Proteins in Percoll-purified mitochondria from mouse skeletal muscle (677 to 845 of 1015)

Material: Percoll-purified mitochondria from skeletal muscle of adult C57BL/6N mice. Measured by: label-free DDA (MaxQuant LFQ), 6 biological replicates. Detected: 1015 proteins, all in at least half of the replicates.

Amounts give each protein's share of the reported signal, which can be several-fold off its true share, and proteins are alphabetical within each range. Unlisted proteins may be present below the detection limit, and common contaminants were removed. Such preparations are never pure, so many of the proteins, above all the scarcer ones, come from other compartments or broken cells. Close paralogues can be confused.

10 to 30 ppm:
RIKEN cDNA 2310061I04 gene (2310061I04Rik) [B8JJ69]; Phosphatidylserine lipase ABHD16A (Abhd16a) [Q9Z1Q2]: known location: membrane; Acyl-CoA synthetase short-chain family member 3, mitochondrial (Acss3) [Q14DH7]: known location: mitochondrion; Actin, alpha skeletal muscle (Acta1) [P68134]: known location: cytoplasm and cytoskeleton; 1-acyl-sn-glycerol-3-phosphate acyltransferase epsilon (Agpat5) [Q9D1E8]: known location: endoplasmic reticulum and nucleus; Mitochondrial 10-formyltetrahydrofolate dehydrogenase (Aldh1l2) [Q8K009]: known location: mitochondrion; Annexin A2 (Anxa2) [P07356]: known location: secreted and extracellular space; Beta-2-glycoprotein 1 (Apoh) [Q01339]: known location: secreted.
ADP-ribosylation factor-like protein 8B (Arl8b) [Q9CQW2]: known location: late endosome membrane and lysosome; Asporin (Aspn) [Q99MQ4]: known location: secreted and extracellular space; Sodium/potassium-transporting ATPase subunit alpha-1 (Atp1a1) [Q8VDN2]: known location: cell membrane and basolateral cell membrane; Bcl-2 homologous antagonist/killer (Bak1) [O08734]: known location: mitochondrion; 3'(2'),5'-bisphosphate nucleotidase 1 (Bpnt1) [A0A1B0GRV0]; Caspase recruitment domain-containing protein 19 (Card19) [Q9D1I2]: known location: endoplasmic reticulum and mitochondrion; Caveolae-associated protein 1 (Cavin1) [O54724]: known location: membrane and caveola; Coiled-coil-helix-coiled-coil-helix domain-containing protein 7 (Chchd7) [Q8K2Q5]: known location: mitochondrion.
CDGSH iron-sulfur domain-containing protein 2 (Cisd2) [Q9CQB5]: known location: endoplasmic reticulum and mitochondrion; Collagen alpha-1(VI) chain (Col6a1) [Q04857]: known location: secreted and extracellular space; Collagen alpha-2(VI) chain (Col6a2) [Q02788]: known location: secreted and extracellular space; Collagen, type VI, alpha 3 (Col6a3) [J3QQ16]; Heme A synthase COX15 (Cox15) [Q8BJ03]: known location: mitochondrion; Cytochrome c oxidase assembly protein COX19 (Cox19) [Q8K0C8]: known location: cytoplasm and cytosol; Alpha-crystallin B chain (Cryab) [P23927]: known location: cytoplasm and cytosol; Cytochrome b5 type B (Cyb5b) [Q9CQX2]: known location: mitochondrion.
Dephospho-CoA kinase domain-containing protein (Dcakd) [Q8BHC4]; Decorin (Dcn) [P28654]: known location: secreted and extracellular space; Desmin (Des) [P31001]: known location: cytoplasm and myofibril; Dehydrogenase/reductase SDR family member 1 (Dhrs1) [Q99L04]: known location: endoplasmic reticulum; Deoxyuridine 5'-triphosphate nucleotidohydrolase (Dut) [Q9CQ43]: known location: nucleus; Dysferlin (Dysf) [Q9ESD7]: known location: cell membrane and sarcolemma; Ethylmalonyl-CoA decarboxylase (Echdc1) [Q9D9V3]: known location: cytoplasm and cytosol; Mammalian ependymin-related protein 1 (Epdr1) [Q99M71]: known location: lysosome and secreted.
Bifunctional glutamate/proline--tRNA ligase (Eprs1) [Q8CGC7]: known location: cytoplasm and cytosol; Eosinophil peroxidase (Epx) [P49290]: known location: cytoplasmic granule; Nuclease EXOG, mitochondrial (Exog) [Q8C163]: known location: mitochondrion; Phenylalanine--tRNA ligase, mitochondrial (Fars2) [Q99M01]: known location: mitochondrion; FAST kinase domain-containing protein 2, mitochondrial (Fastkd2) [Q922E6]: known location: mitochondrion; Ferredoxin-2, mitochondrial (Fdx2) [Q9CPW2]: known location: mitochondrion; Protein FMC1 homolog (Fmc1) [Q9CR13]: known location: mitochondrion; Glycine--tRNA ligase (Gars1) [Q9CZD3]: known location: cytoplasm and mitochondrion.
Glutamyl-tRNA(Gln) amidotransferase subunit C, mitochondrial (Gatc) [Q8CBY0]: known location: mitochondrion; Guanine nucleotide-binding protein G(I)/G(S)/G(T) subunit beta-1 (Gnb1) [P62874]; Histone H3.2 (H3c2/H3c1) [P84228]: known location: nucleus and chromosome; Histone H4 (H4c1) [P62806]: known location: nucleus and chromosome; HCLS1-associated protein X-1 (Hax1) [O35387]: known location: mitochondrion and endoplasmic reticulum; Haloacid dehalogenase-like hydrolase domain-containing protein 2 (Hdhd2) [Q3UGR5]; Protein-cysteine N-palmitoyltransferase HHAT-like protein (Hhatl) [Q9D1G3]: known location: endoplasmic reticulum; HIG1 domain family member 2A (Higd2a) [Q9CQJ1]: known location: mitochondrion.
Inactive hydroxysteroid dehydrogenase-like protein 1 (Hsdl1) [Q8BTX9]: known location: mitochondrion; Insulin-degrading enzyme (Ide) [Q9JHR7]: known location: cytoplasm and cytosol; Junctophilin-2 (Jph2) [Q9ET78]: known location: cell membrane and sarcoplasmic reticulum membrane; Lysosome-associated membrane glycoprotein 1 (Lamp1) [P11438]: known location: lysosome and endosome membrane; E3 ubiquitin-protein ligase MARCHF5 (Marchf5) [Q3KNM2]: known location: mitochondrion and endoplasmic reticulum; Mitochondrial antiviral-signaling protein (Mavs) [Q8VCF0]: known location: mitochondrion and peroxisome; Mitochondrial calcium uniporter regulator 1 (Mcur1) [Q9CXD6]: known location: mitochondrion; Methionine aminopeptidase 1D, mitochondrial (Metap1d) [Q9CPW9]: known location: mitochondrion.
Mitochondrial fission factor (Mff) [Q6PCP5]: known location: mitochondrion and peroxisome; Macrophage migration inhibitory factor (Mif) [P34884]: known location: secreted and cytoplasm; Molybdenum cofactor biosynthesis protein 1 (Mocs1) [Q5RKZ7]; Myelin protein P0 (Mpz) [P27573]: known location: cell membrane; Large ribosomal subunit protein uL14m (Mrpl14) [Q9D1I6]: known location: mitochondrion; Large ribosomal subunit protein uL18m (Mrpl18) [Q9CQL5]: known location: mitochondrion; Large ribosomal subunit protein bL21m (Mrpl21) [Q9D1N9]: known location: mitochondrion; Large ribosomal subunit protein uL23m (Mrpl23) [O35972]: known location: mitochondrion.
Large ribosomal subunit protein bL27m (Mrpl27) [Q99N92]: known location: mitochondrion; Large ribosomal subunit protein uL3m (Mrpl3) [Q99N95]: known location: mitochondrion; Large ribosomal subunit protein bL32m (Mrpl32) [Q9DCI9]: known location: mitochondrion; Large ribosomal subunit protein bL34m (Mrpl34) [Q99N91]: known location: mitochondrion; Large ribosomal subunit protein mL43 (Mrpl43) [Q99N89]: known location: mitochondrion; Small ribosomal subunit protein uS10m (Mrps10) [Q80ZK0]: known location: mitochondrion; Small ribosomal subunit protein uS14m (Mrps14) [Q9CR88]: known location: mitochondrion; Small ribosomal subunit protein uS17m (Mrps17) [Q9CQE3]: known location: mitochondrion.
Large ribosomal subunit protein mL66 (Mrps18a) [Q99N85]: known location: mitochondrion; Small ribosomal subunit protein mS40 (Mrps18b) [Q99N84]: known location: mitochondrion; Small ribosomal subunit protein uS2m (Mrps2) [Q924T2]: known location: mitochondrion; Small ribosomal subunit protein bS21m (Mrps21) [P58059]: known location: mitochondrion; Small ribosomal subunit protein uS3m (Mrps24) [Q9CQV5]: known location: mitochondrion; Small ribosomal subunit protein mS33 (Mrps33) [Q9D2R8]: known location: mitochondrion; ATP synthase F(0) complex subunit a (Mtatp6) [P00848]: known location: mitochondrion; Mitochondrial carrier homolog 1 (Mtch1) [Q791T5]: known location: mitochondrion.
Translation initiation factor IF-3, mitochondrial (Mtif3) [Q9CZD5]: known location: mitochondrion; Poly(A) RNA polymerase, mitochondrial (Mtpap) [Q9D0D3]: known location: cytoplasm and mitochondrion; Mitochondrial ubiquitin ligase activator of NFKB 1 (Mul1) [Q8VCM5]: known location: mitochondrion and peroxisome; Myosin-binding protein C, slow-type (Mybpc1) [Q6P6L5]; Myosin-6 (Myh6) [Q02566]: known location: cytoplasm and myofibril; Myosin light chain 3 (Myl3) [P09542]; Myomesin 2 (Myom2) [Q14BI5]; NIF3-like protein 1 (Nif3l1) [Q9EQ80]: known location: cytoplasm and nucleus.
Neurolysin, mitochondrial (Nln) [Q91YP2]: known location: mitochondrion and cytoplasm; Nucleoside diphosphate kinase B (Nme2) [Q01768]: known location: cytoplasm and cell projection; Cytosolic 5'-nucleotidase 3A (Nt5c3a) [Q9D020]: known location: cytoplasm; Iron-sulfur cluster transfer protein NUBPL (Nubpl) [Q9CWD8]: known location: mitochondrion; Nucleoside diphosphate-linked moiety X motif 6 (Nudt6) [Q8CH40]: known location: cytoplasm and nucleus; Mitochondrial coenzyme A diphosphatase NUDT8 (Nudt8) [Q9CR24]: known location: mitochondrion; ADP-ribose pyrophosphatase, mitochondrial (Nudt9) [Q8BVU5]: known location: mitochondrion; Obscurin (Obscn) [A2AAJ9]: known location: cytoplasm and myofibril.
Metalloendopeptidase OMA1, mitochondrial (Oma1) [Q9D8H7]: known location: mitochondrion; Oxidoreductase-like domain-containing protein 1 (Oxld1) [Q9CR10]; Probable proline--tRNA ligase, mitochondrial (Pars2) [Q8CFI5]: known location: mitochondrion; Pterin-4-alpha-carbinolamine dehydratase 2 (Pcbd2) [Q9CZL5]; Peptide deformylase, mitochondrial (Pdf) [S4R2K0]: known location: mitochondrion; Peroxisomal trans-2-enoyl-CoA reductase (Pecr) [Q99MZ7]: known location: peroxisome; Protein PET100 homolog, mitochondrial (Pet100) [P0DJE0]: known location: membrane and mitochondrion; Phosphoglycerate kinase 1 (Pgk1) [P09411]: known location: cytoplasm and cytosol.
Plasminogen receptor (KT) (Plgrkt) [Q9D3P8]: known location: cell membrane; Peptidyl-prolyl cis-trans isomerase A (Ppia) [P17742]: known location: cytoplasm and secreted; Prolargin (Prelp) [Q9JK53]: known location: secreted and extracellular space; Mitochondrial ribonuclease P catalytic subunit (Prorp) [Q8JZY4]: known location: mitochondrion; Peroxiredoxin-like 2A (Prxl2a) [Q9CYH2]: known location: cytoplasm and secreted; Prosaposin (Psap) [Q61207]: known location: secreted and lysosome; Pyrroline-5-carboxylate reductase 2 (Pycr2) [Q922Q4]: known location: cytoplasm and mitochondrion; Dihydropteridine reductase (Qdpr) [Q8BVI4].
Ras-related protein Rab-14 (Rab14) [Q91V41]: known location: recycling endosome and early endosome membrane; Ras-related protein Rab-24 (Rab24) [P35290]: known location: cytoplasm and cytosol; Ras-related protein Rab-5B (Rab5b) [P61021]: known location: cell membrane and early endosome membrane; Ras-related protein Rab-6A (Rab6a) [P35279]: known location: Golgi and cytoplasmic vesicle; Ras-related protein Ral-A (Rala) [P63321]: known location: cell membrane and cleavage furrow; Mitochondrial Rho GTPase 1 (Rhot1) [Q8BG51]: known location: mitochondrion; Ribose-5-phosphate isomerase (Rpia) [P47968]; Large ribosomal subunit protein uL16 (Rpl10/Rpl10l) [Q6ZWV3]: known location: cytoplasm.
Large ribosomal subunit protein uL5 (Rpl11) [Q9CXW4]: known location: nucleus and nucleolus; Large ribosomal subunit protein eL14 (Rpl14) [Q9CR57]: known location: cytoplasm; Large ribosomal subunit protein eL15 (Rpl15) [Q9CZM2]: known location: cytoplasm; Large ribosomal subunit protein uL22 (Rpl17) [Q9CPR4]: known location: cytoplasm; Large ribosomal subunit protein eL20 (Rpl18a) [P62717]: known location: cytoplasm; Large ribosomal subunit protein eL19 (Rpl19) [P84099]: known location: cytoplasm; Large ribosomal subunit protein eL21 (Rpl21) [O09167]: known location: cytoplasm and cytosol; Large ribosomal subunit protein uL15 (Rpl27a) [P14115]: known location: cytoplasm.
Large ribosomal subunit protein eL28 (Rpl28) [P41105]: known location: cytoplasm; Large ribosomal subunit protein eL31 (Rpl31) [P62900]: known location: cytoplasm; Large ribosomal subunit protein eL32 (Rpl32) [P62911]: known location: cytoplasm; Large ribosomal subunit protein eL33 (Rpl35a) [O55142]: known location: cytoplasm; Large ribosomal subunit protein uL2 (Rpl8) [P62918]: known location: cytoplasm; Large ribosomal subunit protein uL6 (Rpl9) [P51410]: known location: cytoplasm; Small ribosomal subunit protein uS15 (Rps13) [P62301]: known location: cytoplasm and nucleus; Small ribosomal subunit protein uS8 (Rps15a) [P62245]: known location: cytoplasm and nucleus.
Ubiquitin-ribosomal protein eS31 fusion protein (Rps27a/Uba52/Ubb/…) [P62983]: known location: cytoplasm and nucleus; Small ribosomal subunit protein eS4 (Rps4x) [P62702]: known location: cytoplasm and nucleus; Small ribosomal subunit protein eS8 (Rps8) [P62242]: known location: cytoplasm and membrane; Reticulon-2 (Rtn2) [O70622]: known location: endoplasmic reticulum and sarcoplasmic reticulum membrane; Protein SERAC1 (Serac1) [Q3U213]: known location: mitochondrion and endoplasmic reticulum; Alpha-1-antitrypsin 1-3 (Serpina1c/Serpina1a) [Q00896]: known location: secreted; Serine protease inhibitor A3K (Serpina3k) [P07759]: known location: secreted; Serpin H1 (Serpinh1) [P19324]: known location: endoplasmic reticulum.
NAD-dependent protein deacetylase sirtuin-3 (Sirt3) [Q8R104]: known location: mitochondrion and cytoplasm; Monocarboxylate transporter 4 (Slc16a3) [P57787]: known location: cell membrane and basolateral cell membrane; Mitochondrial thiamine pyrophosphate carrier (Slc25a19) [Q9DAM5]: known location: mitochondrion; Mitochondrial adenyl nucleotide antiporter SLC25A25 (Slc25a25) [A2ASZ8]: known location: mitochondrion; Solute carrier family 25 member 35 (Slc25a35) [Q5SWT3]: known location: mitochondrion; Slc35a4 [A0A087WQH8]; Gene model 561, (NCBI) (Smim26) [Q3V460]; Small integral membrane protein 8 (Smim8) [Q9CQQ0]: known location: membrane.
SH3 and cysteine-rich domain-containing protein 3 (Stac3) [Q8BZ71]: known location: cytoplasm and cell membrane; Serotransferrin (Tf) [Q921I1]: known location: secreted; Mitochondrial import inner membrane translocase subunit Tim10 B (Timm10b) [Q9WV96]: known location: mitochondrion; Mitochondrial import inner membrane translocase subunit Tim17-B (Timm17b) [Q9Z0V7]: known location: mitochondrion; Mitochondrial import inner membrane translocase subunit Tim23 (Timm23) [Q9WTQ8]: known location: mitochondrion; Trimethyllysine dioxygenase, mitochondrial (Tmlhe) [Q91ZE0]: known location: mitochondrion; Mitochondrial import receptor subunit TOM7 homolog (Tomm7) [Q9D173]: known location: mitochondrion; Tropomyosin alpha-3 chain (Tpm3) [P21107]: known location: cytoplasm and cytoskeleton.
Tripeptidyl-peptidase 1 (Tpp1) [O89023]: known location: lysosome and melanosome; TraB domain-containing protein (Trabd) [Q99JY4]; Tripartite motif-containing protein 72 (Trim72) [Q1XH17]: known location: cell membrane and sarcolemma; Mitochondrial tRNA-specific 2-thiouridylase 1 (Trmu) [Q9DAT5]: known location: mitochondrion; CCA tRNA nucleotidyltransferase 1, mitochondrial (Trnt1) [Q8K1J6]: known location: mitochondrion and cytoplasm; Tetraspanin-8 (Tspan8) [Q8R3G9]: known location: cell membrane; Thiosulfate sulfurtransferase/rhodanese-like domain-containing protein 3 (Tstd3) [Q9D0B5]; Ubiquinol-cytochrome c reductase complex assembly factor 4 (Uqcc4) [Q6RUT7]: known location: mitochondrion.
Xaa-Pro aminopeptidase 3 (Xpnpep3) [B7ZMP1]: known location: mitochondrion and cytoplasm.